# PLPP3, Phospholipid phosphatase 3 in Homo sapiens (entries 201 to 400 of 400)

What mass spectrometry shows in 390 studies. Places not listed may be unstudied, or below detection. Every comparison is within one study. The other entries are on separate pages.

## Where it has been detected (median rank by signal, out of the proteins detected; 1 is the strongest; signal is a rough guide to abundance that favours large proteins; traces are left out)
HFFF-TERT fibroblasts (Homo sapiens with Vaccinia virus) | rank 4700 of 7200 (1 study)
COR-L24 cells | rank 5200 of 8500 (1 study)
WM239A cells | rank 4800 of 7200 (1 study)
pancreatic tumor | rank 5100 of 8200 (2 studies, 4400 to 5900)
SK-MEL-2 cells | rank 4600 of 6600 (1 study)
KM12C cells | rank 4700 of 6800 (1 study)
fibroblasts (Homo sapiens with Human betaherpesvirus 5) | rank 4700 of 6900 (1 study)
HFFF-TERT fibroblasts (Homo sapiens with human cytomegalovirus) | rank 4900 of 7300 (1 study)
ARPE-19 cells | rank 5300 of 8300 (1 study)
Mast97 cells | rank 5500 of 8700 (1 study)
HEK293T cells | rank 5600 of 9000 (4 studies, 4700 to 6300)
KYSE-270 cells | rank 5400 of 8300 (1 study)
SUM159PT cells | rank 5000 of 7200 (1 study)
SK-MEL-28 cells | rank 6300 of 11000 (1 study)
iPSC-derived neural cells | rank 5500 of 8300 (1 study)
HT-1080 cells | rank 5700 of 8500 (2 studies, 5200 to 6200)
prostate cancer cells | rank 6200 of 9600 (1 study)
colorectal tumor | rank 6600 of 10000 (1 study)
embryoid bodies | rank 6700 of 9500 (1 study)

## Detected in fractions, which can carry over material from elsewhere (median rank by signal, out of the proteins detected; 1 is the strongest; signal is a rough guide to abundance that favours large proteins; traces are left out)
vascular smooth muscle cells, extracellular vesicles | rank 140 of 3900 (1 study)
IMR-90 cells, insoluble fraction | rank 220 of 7300 (1 study)
dermal fibroblasts, extracellular matrix | rank 120 of 1400 (1 study)
foreskin fibroblasts, nucleus | rank 300 of 4500 (1 study)
HF-TERT fibroblasts, cell surface (Homo sapiens with human cytomegalovirus) | rank 230 of 1700 (1 study)
fibroblasts, mitochondria-enriched membranes | rank 340 of 3100 (1 study)
BJAB cells, cell surface | rank 230 of 940 (1 study)
HEK293T cells, extracellular vesicles | rank 440 of 2500 (1 study)
prefrontal cortex, large extracellular vesicles | rank 310 of 1100 (1 study)
SH-SY5Y cells, cell surface | rank 480 of 2300 (1 study)
T128 cells, cell surface | rank 520 of 2800 (1 study)
MRC-5 cells, membranes | rank 540 of 2800 (1 study)
glomerulus, cellular fraction | rank 500 of 2300 (1 study)
brain, extracellular vesicles | rank 530 of 2400 (2 studies, 320 to 750)
lung, extracellular vesicles | rank 470 of 1800 (1 study)
HEK293T cells, lysosomes | rank 580 of 2600 (1 study)
IMR-90 cells, soluble fraction | rank 1000 of 7100 (1 study)
spinal cord, synaptoneurosomes | rank 940 of 5500 (1 study)
ASC52telo cells, extracellular vesicles | rank 790 of 3700 (1 study)
kidney tubulointerstitium, cellular fraction | rank 580 of 2000 (1 study)
myoblasts, membranes | rank 730 of 3000 (1 study)
cerebral cortex, synaptoneurosomes | rank 1100 of 5400 (1 study)
brain white matter, myelin | rank 1000 of 4600 (1 study)
HEK293 cells, mitochondria | rank 1300 of 7000 (2 studies, 1200 to 1400)
induced pluripotent stem cells, mitochondria-enriched membranes | rank 990 of 3300 (1 study)
angular gyrus, sarkosyl-insoluble fraction | rank 1600 of 7500 (1 study)
engineered vascular tissue, soluble extract | rank 1900 of 8100 (1 study)
A549 cells, late endosomes (Homo sapiens with Influenza A virus) | rank 1900 of 7200 (1 study)
A549 cells, early endosomes (Homo sapiens with Influenza A virus) | rank 2000 of 7400 (1 study)

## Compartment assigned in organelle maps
plasma membrane | MRC-5 cells, fibroblasts, HFFF2 cells, HEK293 cells, A549 cells

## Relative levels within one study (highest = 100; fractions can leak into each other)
thyroid cancer cells 100, ovary cancer cell lines 75, prostate cancer cell lines 68, central nervous system cancer cell lines 56, down to haematopoietic and lymphoid cancer cell lines 13
BT-549 cells 100, HCC70 cells 67, HCC1954 cells 63, HCC1187 cells 53, down to LCC2 cells 16
BT-20 cells 100, SUM149PT cells 31, MCF7 cells 31, HCC38 cells 29, down to MDA-MB-157 cells 10
BT-549 cells 100, MDA-MB-468 cells 69, MDA-MB-231 cells 33, HCC2157 cells 27, down to HCC1937 cells 16
foreskin fibroblasts 100, embryoid bodies 27, induced pluripotent stem cells 25
G-361 cells 100, RPMI-7951 cells 82, SH-4 cells 74, SK-MEL-3 cells 47, down to SK-MEL-1 cells 25
CCRF-SB cells 100, COG-LL-332h cells 75, HPB-ALL cells 25, RPMI-8402 cells 12, down to MHH-CALL-4 cells 3
foreskin fibroblasts 100, embryonic stem cells 9
PLC/PRF/5 cells 100, SNU-387 cells 82, HuH-6 cells 58, HepG2 cells 52, down to Hep3B cells 6
PLC/PRF/5 cells 100, SNU-387 cells 81, Huh-6 cells 58, HepG2 cells 52, down to Hep3B cells 6
GIN31 cells membranes 100, GIN28 cells membranes 58, astrocytes membranes 46, GIN8 cells membranes 31
OVSAHO cells 100, IGROV1 cells 31, KURAMOCHI cells 30, ES-2 cells 20, down to CaOV3 cells 11

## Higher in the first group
osteogenic induction for 14 days vs growth medium (day 0), mock control cells — human ASC/TERT1 adipose-derived mesenchymal stem cells carrying an empty vector — 5.9-fold (n=3)
BT-549 triple-negative breast cancer cells vs non-tumorigenic MCF-10A cells — human BT-549 breast cancer cells vs human MCF-10A breast epithelial cells — 7.1-fold (n=9)
1% O2 vs 20% O2 for 7 days — primary human coronary artery endothelial cells cultured for 7 days — 3.5-fold (n=5)
30 days of differentiation vs undifferentiated stem cells — human neocortex-derived neuroepithelial stem cell cultures — 2.7-fold (n=3)
60 days of differentiation vs undifferentiated stem cells — human neocortex-derived neuroepithelial stem cell cultures — 2.8-fold (n=3)
90 days of differentiation vs undifferentiated stem cells — human neocortex-derived neuroepithelial stem cell cultures — 2-fold (n=3)
120 days of differentiation vs undifferentiated stem cells — human neocortex-derived neuroepithelial stem cell cultures — 2-fold (n=2)
GC7 vs untreated — human DU145 prostate cancer cells — 2.1-fold (n=3)
embryoid body differentiation vs undifferentiated stem cells — embryoid bodies differentiated from human H9 embryonic stem cells vs human H9 embryonic stem cells — 1.3-fold (n=3)
embryoid body differentiation vs undifferentiated stem cells — embryoid bodies differentiated from human HS980 embryonic stem cells vs human HS980 embryonic stem cells — 1.5-fold (n=3)
5 µM FRB44 vs untreated — patient-derived GNS166 glioma stem cells cultured as adherent neural stem cell cultures — 1.6-fold (n=4)
gefitinib-resistant HCC827/GR vs parental HCC827 — human HCC827 lung adenocarcinoma cells — 1.7-fold (n=3)
ATPAF1, ATPAF2 and FMC1 triple knockout vs wild type — mitoplasts from human HEK293 cells — 2.4-fold (n=2)
MG132 vs DMSO in complete medium — human HEK293T cells — 1.7-fold (n=4)
MG132 vs DMSO in cysteine-free medium — human HEK293T cells — 2.1-fold (n=4)
LYSET knockout vs wild type — lysosomes purified from human HEK293T cells — 4.2-fold (n=3)
HNF4A DNA-binding domain deletion vs wild type, at day 16 — immature hepatocytes (day 16 of differentiation) derived from human embryonic stem cells — 2.7-fold (n=4)
MG132 (from 2 h after infection) vs no MG132, in vaccinia virus infection at 12 h — human HFFF-TERT fibroblasts — 2.1-fold (n=3)
RSL3 vs vehicle (DMSO) — human HT-1080 fibrosarcoma cells — 1.4-fold (n=3)
PHD2 and GSTP1 double knockout vs control — human HT29 colorectal cancer cells — 2-fold (n=3)
10 mM FAC vs untreated — human Huh7 hepatoma cells — 1.6-fold (n=4)
10 mM FAC with copper vs untreated — human Huh7 hepatoma cells — 1.6-fold (n=4)
Ngn2-induced neurons (18 days) vs hiPSCs — human hiPSC-derived Ngn2-induced neurons vs human hiPSCs — 3.7-fold (n=2)
day 9 of differentiation vs day 0 iPSCs — human Ff-I01 iPSCs differentiated into hepatocyte-like cells in 2D culture — 2.8-fold (n=3)
day 11 of differentiation vs day 0 iPSCs — human Ff-I01 iPSCs differentiated into hepatocyte-like cells in 2D culture — 2.4-fold (n=3)
day 13 of differentiation vs day 0 iPSCs — human Ff-I01 iPSCs differentiated into hepatocyte-like cells in 2D culture — 2.2-fold (n=3)
day 17 of differentiation vs day 0 iPSCs — human Ff-I01 iPSCs differentiated into hepatocyte-like cells in 2D culture — 2.2-fold (n=2)
day 21 of differentiation vs day 0 iPSCs — human Ff-I01 iPSCs differentiated into hepatocyte-like cells in 2D culture — 1.8-fold (n=3)
cisplatin-resistant vs cisplatin-sensitive — human MDA-MB-231 triple-negative breast cancer cells — 2.5-fold (n=3)
cisplatin-resistant vs cisplatin-sensitive — human MDA-MB-231 triple-negative breast cancer cells — 2-fold (n=3)
palbociclib (7 days) vs DMSO, in serum-containing medium — human MDA-MB-231 breast cancer cells — 1.9-fold (n=2)
palbociclib (7 days) vs DMSO, serum-free medium for the last 24 h — human MDA-MB-231 breast cancer cells — 1.3-fold (n=3)
day 2 vs day 0 of adipogenic induction, no inhibitor — human mesenchymal stem cells during induced adipogenic differentiation — 3.6-fold (n=3)
RMC-7977 (168 h) vs DMSO — human PANC-1 pancreatic cancer cells — 3.4-fold (n=3)
PC3 prostate cancer cells vs benign RWPE-1 cells, both in MEM — human PC3 prostate cancer cells vs human RWPE-1 benign prostate epithelial cells — 3.2-fold (n=3)
day 3 vs day 0 of neuronal induction, 2D culture — human ReNcell neural stem cells differentiated into neurons — 2.7-fold (n=2)
day 8 vs day 0 of neuronal induction, 2D culture — human ReNcell neural stem cells differentiated into neurons — 3.4-fold (n=2)
day 18 vs day 0 of neuronal induction, 2D culture — human ReNcell neural stem cells differentiated into neurons — 2.2-fold (n=2)
day 3 vs day 0 of neuronal induction, 3D culture — human ReNcell neural stem cells differentiated into neurons — 3.2-fold (n=2); this study has 2 more such comparisons
semantic dementia vs non-demented controls — laser-microdissected grey matter of temporal cortex from human post-mortem brain — 1.9-fold (n=22)
chloroquine vs untreated — small extracellular vesicles from human triple-negative breast cancer cells — 1.6-fold (n=3)
chloroquine vs untreated, both in MAP1LC3B knockout — small extracellular vesicles from human triple-negative breast cancer cells — 1.5-fold (n=2)
1 mM glyoxal (48 h) vs untreated — primary human umbilical vein endothelial cells (HUVEC) — 2.3-fold (n=4)
laminar shear stress vs static — human umbilical vein endothelial cells (HUVEC) cultured under flow or static conditions — 4.4-fold (n=4)
laminar vs oscillatory shear stress — human umbilical vein endothelial cells (HUVEC) cultured under flow or static conditions — 3.4-fold (n=4)
RAD23B siRNA vs non-targeting control siRNA, in replicatively senescent cells — human WI-38 fibroblasts replicatively senescent at population doubling level 68 — 1.4-fold (n=4)

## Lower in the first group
adrenocortical tumour vs normal adrenal tissue — adrenal gland tissue from children — 2.2-fold (n=32)
triple-negative breast tumor vs matched adjacent non-tumor tissue — surgically resected breast tissue from patients with triple-negative breast cancer — 3.9-fold (n=9)
CD44 siRNA knockdown vs control — human BT-20 breast cancer cells — 1.3-fold (n=3)
day 25 vs day 0 of differentiation — human cerebral organoids derived from stem cells — 1.5-fold (n=4)
colon tumour vs non-tumour mucosa — extracellular vesicles isolated from the interstitium of human colon tissue — 3.9-fold (n=10)
colorectal cancer tumor vs adjacent normal tissue — colon tissue from colorectal cancer patients — 2.2-fold (n=45)
HSV-1 infection 48 h vs 0 h — human gingival fibroblasts cultured in vitro — 1.7-fold (n=3)
TGFB1 (10 ng/mL, 48 h) vs untreated — human HCCLM3 hepatocellular carcinoma cells — 1.7-fold (n=3)
COX6B1 knockout vs wild type — human HEK293 cells — 2.3-fold (n=3)
ATP5F1B knockout vs wild type — human HEK293 cells — 3.4-fold (n=3)
SDHA knockout vs control — human HEK293 cells — 2.7-fold (n=3)
hypoxia (1% O2, 1 week) vs normoxia (21% O2) — human HEK293 wild-type cells — 2.2-fold (n=3)
doxycycline-induced SPG7 E409Q vs uninduced (DMSO) — human HEK cells with inducible His-tagged SPG7 — 1.8-fold (n=5)
HCMV infection (72 h) vs mock, in wild-type cells — human HFF-1 foreskin fibroblasts — 2.8-fold (n=4)
vaccinia virus infection (18 h) vs mock — human HFFF-TERT fibroblasts, cell-surface glycoprotein enrichment — 1.6-fold (n=2)
CD44 siRNA knockdown vs control — human Hs578T breast cancer cells — 1.5-fold (n=3)
15 h (M/early G1) vs 0 h after release from palbociclib arrest — human hTERT-RPE-1 cells synchronised with palbociclib — 1.4-fold (n=2)
Inflachromene (5 days) vs untreated — proliferative early-passage human IMR90 lung fibroblasts — 1.9-fold (n=3)
DMAG-17 (3 days) vs untreated — proliferative early-passage human IMR90 lung fibroblasts — 1.6-fold (n=3)
day 14 of neuronal induction vs undifferentiated iPSCs — human iPSC-derived cells carrying doxycycline-inducible NGN2, cultured feeder-free — 2.9-fold (n=3)
iPSC 201B7 vs parental dermal fibroblasts — human induced pluripotent stem cells 201B7 vs human dermal fibroblasts HDF1388 in culture — 11-fold (n=3)
day 60 vs day 5 of maturation, wild type — human iPSC-derived cardiomyocytes — quantified only in WT day 5 (n=3)
day 60 vs day 5 of maturation, cTnC D65A mutant — human iPSC-derived cardiomyocytes — 12-fold (n=3)
day 7 of neuronal differentiation vs undifferentiated iPSCs — human KOLF2.1J iPSCs differentiated into neurons in culture — 1.7-fold (n=5)
day 10 of neuronal differentiation vs undifferentiated iPSCs — human KOLF2.1J iPSCs differentiated into neurons in culture — 1.8-fold (n=5)
day 21 of neuronal differentiation vs undifferentiated iPSCs — human KOLF2.1J iPSCs differentiated into neurons in culture — 1.9-fold (n=5)
day 28 of neuronal differentiation vs undifferentiated iPSCs — human KOLF2.1J iPSCs differentiated into neurons in culture — 2-fold (n=5)
erdafitinib-resistant vs parental — human JMSU1 bladder cancer cells — 1.9-fold (n=3)
differentiation day 1 (24 h) vs proliferating myoblasts (day -1) — immortalized human KM155C25 skeletal muscle satellite cells — 1.9-fold (n=3)
differentiation day 2 (48 h) vs proliferating myoblasts (day -1) — immortalized human KM155C25 skeletal muscle satellite cells — 1.7-fold (n=3)
differentiation day 3 (72 h) vs proliferating myoblasts (day -1) — immortalized human KM155C25 skeletal muscle satellite cells — 1.5-fold (n=3)
hepatocellular carcinoma tumor vs adjacent non-tumor tissue — liver tissue from patients with hepatocellular carcinoma — 2-fold (n=124)
lung tumor vs normal tumor-adjacent tissue — lung tissue of non-small cell lung cancer patients — 2.3-fold (n=25)
large cell carcinoma vs adenocarcinoma — early-stage non-small cell lung cancer tumours — 1.4-fold (n=22)
IGF1 supplementation vs none, day 3 of differentiation — primary human myotubes differentiated in culture from skeletal muscle myoblasts in serum-free medium — 1.9-fold (n=4)
IGF1 supplementation vs none, day 7 of differentiation — primary human myotubes differentiated in culture from skeletal muscle myoblasts in serum-free medium — 2.8-fold (n=4)
IGF1 supplementation vs none, day 8 of differentiation — primary human myotubes differentiated in culture from skeletal muscle myoblasts in serum-free medium — 2.9-fold (n=4)
IGF1 supplementation vs none, day 9 of differentiation — primary human myotubes differentiated in culture from skeletal muscle myoblasts in serum-free medium — 3.1-fold (n=4); this study has 2 more such comparisons
BCL2 inhibitor (72 h) vs DMSO — human high-grade serous ovarian cancer cells — 3.2-fold (n=3)
500 nM brequinar (7 days) vs DMSO — human PaTu-8902 pancreatic cancer cells — 1.6-fold (n=3)
5 uM brequinar (7 days) vs DMSO — human PaTu-8902 pancreatic cancer cells — 2.7-fold (n=3)
compound T (48 h) vs DMSO — human PC3 cells — 2.6-fold (n=3)
palbociclib 6 days vs 2 days — human RPE1 cells arrested in G1 with palbociclib — 2.5-fold (n=3)
enlarged cells vs contact-inhibited cells, both in palbociclib for 6 days — human RPE1 cells arrested in G1 with palbociclib — 2.6-fold (n=3)
rosiglitazone vs DMSO (4 days) — in vitro differentiated human SGBS adipocytes — 1.5-fold (n=4)
rosiglitazone vs DMSO (8 days) — in vitro differentiated human SGBS adipocytes — 1.8-fold (n=3)
retinoic acid in 10% FBS for 6 days vs undifferentiated — human SH-SY5Y neuroblastoma cells — 2.4-fold (n=3)
retinoic acid then retinoic acid plus TPA in 10% FBS for 6 days vs undifferentiated — human SH-SY5Y neuroblastoma cells — 150-fold (n=3)
retinoic acid in 3% FBS for 6 days vs undifferentiated — human SH-SY5Y neuroblastoma cells — 4.6-fold (n=3)
retinoic acid then retinoic acid plus TPA in 3% FBS for 6 days vs undifferentiated — human SH-SY5Y neuroblastoma cells — 17-fold (n=3)
Pladienolide B (1.5 nM, 48 h) vs untreated — human SW620 colorectal adenocarcinoma cells — 1.6-fold (n=3)
reconditioning with whole blood vs decellularized — tissue-engineered human veins — 2.1-fold (n=15)

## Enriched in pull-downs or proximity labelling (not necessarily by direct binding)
CD9-TurboID vs cytosolic TurboID, 240 min biotin — streptavidin pull-downs of biotinylated proteins from CD9-knockout human A549 lung epithelial cells — quantified only in CD9 uninfected 240 min (n=3)
extracellular vesicles vs conditioned medium — extracellular vesicles from primary human adipose-derived stem/stromal cells cultured in serum-free medium vs conditioned medium of primary human adipose-derived stem/stromal cells cultured in serum-free medium — quantified only in ASC vesicles (n=3)
6psHA pull-down vs biotin alone — pull-downs with NeutrAvidin beads from lysates of human bone marrow stromal cells — 2.2-fold (n=5)
CD47 pull-down vs control vector — anti-HA pull-downs from human glioblastoma cells — quantified only in CD47 full length (n=3)
Kir2.1 wild-type BioID vs transmembrane control BioID — BirA*-FLAG bait BioID streptavidin pull-downs from human Flp-In T-REx 293 cells — quantified only in Kir2.1 WT (n=3)
Kir2.1 Δ314-315 mutant BioID vs transmembrane control BioID — BirA*-FLAG bait BioID streptavidin pull-downs from human Flp-In T-REx 293 cells — quantified only in Kir2.1 mutant (n=3)
wild-type HA-N-MYC pull-down vs control pull-down — anti-HA pull-downs from human HEK293 cells — 4.4-fold (n=2)
mEGFP-SEC22B pull-down vs mEGFP alone pull-down — GFP-Trap pull-downs from lentivirally transduced human HUVECs — quantified only in SEC22B-GFP (n=3)
galectin-9 IP vs isotype IgG IP — anti-galectin-9 immunoprecipitates from human monocyte-derived dendritic cells vs anti-IgG isotype control immunoprecipitates from human monocyte-derived dendritic cells — quantified only in Gal9 IP (n=3)
673A-MA probe pull-down vs DMSO no-probe control — streptavidin pull-downs from human cells with doxycycline-induced NRAS Q61R expression after 14 days of senescence induction — quantified only in 673A-MA probe (n=4)

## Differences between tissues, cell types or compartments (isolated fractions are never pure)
embryonal carcinoma cells vs foreskin fibroblasts — Homo sapiens — quantified only in Fibroblasts (n=3)
primary adipocytes vs stromal vascular fraction — Homo sapiens — 1.7-fold lower (n=7)
density fraction 8 vs fraction 1 — extracellular vesicles isolated by density gradient from postmortem brain tissue of individuals with Alzheimer's disease — 2.4-fold higher (n=5)
isolated cerebral vessels vs bulk cortical tissue — cortical brain tissue of healthy adult humans — 2.2-fold lower (n=4)
cultured fibroblasts vs cultured keratinocytes — Homo sapiens — quantified only in fibroblasts (n=5)
embryonic stem cells vs foreskin fibroblasts — Homo sapiens — 11-fold lower (n=3)
fibroblasts vs embryonic stem cells — Homo sapiens — 6.2-fold higher (n=3)
fibroblasts vs iPSCs — Homo sapiens — 4-fold higher (n=3)
foreskin fibroblasts vs H9 embryonic stem cells — Homo sapiens — 1.8-fold higher (n=3)
foreskin fibroblasts vs HS980 embryonic stem cells — Homo sapiens — 1.6-fold higher (n=3)
nuclear vs cytoplasmic fraction, mock-infected — Homo sapiens foreskin fibroblasts — 18-fold higher (n=3)
immortalized HCMEC/D3 cells vs primary HBMVEC — Homo sapiens — 4.8-fold lower (n=3)
hepatic stellate cells vs hepatocytes — Homo sapiens — 6.6-fold higher (n=3)
HepG2 cells vs PH5CH hepatocytes — Homo sapiens — 5.4-fold higher (n=3)
KURAMOCHI vs OVSAHO cells — Homo sapiens — 3.3-fold lower (n=6)
KURAMOCHI vs NIHOVCAR3 cells — Homo sapiens — quantified only in KURAMOCHI (n=6)
KURAMOCHI vs CAOV3 cells — Homo sapiens — 2.7-fold higher (n=6)
CD44-negative GLAST-negative oligodendrocyte-like cells vs CD44-positive GLAST-positive astrocyte-like cells — sorted cells of the IDH1-mutant astrocytoma-derived line LGG275 after growth factor withdrawal — 5.8-fold lower (n=3)
nucleus vs cytosol — human neural stem cells — 2.5-fold higher (n=4)
hSYN1::dTomato+ neurons vs SOX2::EGFP+ progenitors at day 40 — Homo sapiens — 2.5-fold lower (n=3)
fibroblast-like synoviocytes vs mesenchymal stromal cells — Homo sapiens — 8.9-fold higher (n=5)

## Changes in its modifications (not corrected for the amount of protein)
K15 ubiquitination (GlyGly-Lys) (O14495): SARS-CoV-2 infection (24 h) vs mock — human A549-ACE2 cells — 2.4-fold higher (n=4)
S19 phosphorylation (O14495): cisplatin for 24 h vs untreated, V5 control cells — human OVCAR5 ovarian cancer cells — 2.9-fold higher (n=4)
S19 phosphorylation (O14495): DYRK1B-SFB overexpression (doxycycline, 36 h) vs DYRK1B control line — human RPE1 epithelial cells — 1.5-fold higher (n=2)
S285 phosphorylation (O14495): 10% serum (10 min) vs untreated — human cardiac myocytes (HCM) in culture — 15-fold higher (n=4)
S297 phosphorylation (O14495): 10% serum (10 min) vs untreated — human cardiac myocytes (HCM) in culture — 2.5-fold higher (n=4)
S297 phosphorylation (O14495): 10% serum (10 min) vs untreated — human DLD-1 cells — 3.7-fold higher (n=4)
S297 phosphorylation (O14495): 10% serum (10 min) vs untreated — human HaCaT cells — 3.8-fold higher (n=4)
S297 phosphorylation (O14495): Salmonella infection (30 min) vs uninfected — human HCT116 cells — 3.3-fold higher (n=3)
S297 phosphorylation (O14495): Salmonella infection (2 h) vs uninfected — human HCT116 cells — 2.3-fold higher (n=3)
S297 phosphorylation (O14495): vvDD-IL2 vaccinia virus infection vs mock — human PANC-1 pancreatic carcinoma cells — 1.5-fold higher (n=4)